# MYCN, N-myc proto-oncogene protein in Homo sapiens

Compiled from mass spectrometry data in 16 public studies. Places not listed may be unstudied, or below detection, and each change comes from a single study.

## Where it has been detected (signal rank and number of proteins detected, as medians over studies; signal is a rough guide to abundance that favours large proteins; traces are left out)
SK-N-BE(2) cells (Homo sapiens with Human alphaherpesvirus 3); rank 550 of 5600 (1 study)
Mast97 cells; rank 930 of 8700 (1 study)
MAST109 cells; rank 930 of 8700 (1 study)
KCNR cells; rank 1000 of 8700 (1 study)
SK-N-BE(2) cells; rank 2300 of 6600 (2 studies, 1700 to 3000)
blastocyst; rank 2700 of 5800 (1 study)
neuroblastoma cells; rank 2600 of 3800 (1 study)
BE(2)-C cells; rank 3900 of 7400 (1 study)
NB1 cells; rank 5300 of 8300 (2 studies, 3800 to 6700)

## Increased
human SK-N-BE2 neuroblastoma cells; VZV infection (48 h) vs uninfected: 4.2x (n=12)
human SK-N-BE2 neuroblastoma cells; VZV infection (22 h) vs uninfected: 1.7x (n=4)
human SK-N-BE2 neuroblastoma cells; VZV infection (30 h) vs uninfected: 1.8x (n=4)

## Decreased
embryoid bodies differentiated from human HS980 embryonic stem cells vs human HS980 embryonic stem cells; embryoid body differentiation vs undifferentiated stem cells: 1.7x (n=3)
H9 human embryonic stem cells differentiating into induced neurons by NGN2 induction; day 1 vs day 0 of neuronal differentiation: 2.3x (n=2)
H9 human embryonic stem cells differentiating into induced neurons by NGN2 induction; day 2 vs day 0 of neuronal differentiation: 3.5x (n=2)
H9 human embryonic stem cells differentiating into induced neurons by NGN2 induction; day 4 vs day 0 of neuronal differentiation: 5.3x (n=2)
H9 human embryonic stem cells differentiating into induced neurons by NGN2 induction; day 6 vs day 0 of neuronal differentiation: 4.2x (n=2); this study has 3 more such comparisons
human KOLF2.1J iPSCs differentiated into neurons in culture; day 3 of neuronal differentiation vs undifferentiated iPSCs: 2.8x (n=5)
human KOLF2.1J iPSCs differentiated into neurons in culture; day 7 of neuronal differentiation vs undifferentiated iPSCs: 3.2x (n=5)
human KOLF2.1J iPSCs differentiated into neurons in culture; day 10 of neuronal differentiation vs undifferentiated iPSCs: 2.3x (n=5)
human KOLF2.1J iPSCs differentiated into neurons in culture; day 14 of neuronal differentiation vs undifferentiated iPSCs: 8.4x (n=5)
human Ff-I01 iPSCs differentiated into hepatocyte-like cells in 2D culture; day 4 of differentiation vs day 0 iPSCs: 2.7x (n=2)
human Ff-I01 iPSCs differentiated into hepatocyte-like cells in 2D culture; day 7 of differentiation vs day 0 iPSCs: 1.7x (n=3)
human Ff-I01 iPSCs differentiated into hepatocyte-like cells in 2D culture; day 13 of differentiation vs day 0 iPSCs: 8.7x (n=3)
human naive pluripotent stem cells differentiated in 2D culture toward trophectoderm; 2% DMSO vs N2B27 medium without DMSO: 2.3x

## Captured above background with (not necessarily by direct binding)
biotinylated DNA pull-downs from nuclear extracts of human glioblastoma stem cells; IQGAP3 promoter region 1 DNA pull-down vs control pull-down: 6.5x (n=2)
biotinylated DNA pull-downs from nuclear extracts of human glioblastoma stem cells; IQGAP3 promoter region 2 DNA pull-down vs control pull-down: 8x (n=2)
anti-HA pull-downs from human HEK293 cells; wild-type HA-N-MYC pull-down vs control pull-down: quantified only in WT N-MYC (n=2)
anti-HA pull-downs from human HEK293 cells; P44L HA-N-MYC pull-down vs control pull-down: quantified only in P44L N-MYC (n=2)
anti-HA pull-downs from human SK-N-BE2 neuroblastoma cells expressing HA-tagged proteins; HA-NPHP4 S862N pull-down vs HA-GFP alone: quantified only in NPHP4 S862N (n=4)

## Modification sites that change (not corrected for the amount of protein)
S355 phosphorylation (P04198): human pluripotent stem cells differentiating into cerebral organoids; 4 days vs 0 min of differentiation: 1.5x lower (n=4)
S355 phosphorylation (P04198): human pluripotent stem cells differentiating into cerebral organoids; 8 days vs 0 min of differentiation: 1.9x lower (n=4)
S375 phosphorylation (P04198): human pluripotent stem cells differentiating into cerebral organoids; 8 days vs 0 min of differentiation: 1.5x lower (n=4)
S62 phosphorylation (P04198): human pluripotent stem cells differentiating into cerebral organoids; 4 days vs 0 min of differentiation: 1.9x lower (n=4)
S62 phosphorylation (P04198): human pluripotent stem cells differentiating into cerebral organoids; 8 days vs 0 min of differentiation: 2.4x lower (n=4)